Title: A0A131Y217 putative matricellular protein osteonectin/sparc/bm-40 in Ixodes ricinus

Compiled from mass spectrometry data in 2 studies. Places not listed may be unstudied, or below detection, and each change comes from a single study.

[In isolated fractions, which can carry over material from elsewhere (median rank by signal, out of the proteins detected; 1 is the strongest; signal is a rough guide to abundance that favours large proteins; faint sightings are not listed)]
hemolymph plasma, blood plasma  no. 88 of 310 (1 study)

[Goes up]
3 days of feeding vs unfed [midgut of adult female Ixodes ricinus ticks]: quantified only in 3 days fed (n=3)
5 days of feeding vs unfed [midgut of adult female Ixodes ricinus ticks]: quantified only in 5 days fed (n=3)
4 days after detachment vs unfed [midgut of adult female Ixodes ricinus ticks]: quantified only in 4 days after detach (n=3)